Title: EGM_05033 (Cytochrome c oxidase subunit 5B, mitochondrial), Macaca fascicularis [A0A2K5U1X7]

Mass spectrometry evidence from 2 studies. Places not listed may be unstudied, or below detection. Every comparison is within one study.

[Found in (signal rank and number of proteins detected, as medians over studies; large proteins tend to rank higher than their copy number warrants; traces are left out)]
* liver [rank 520 of 4300 (1 study)]
* cerebral cortex [rank 580 of 5300 (1 study)]
* spinal cord [rank 720 of 5200 (1 study)]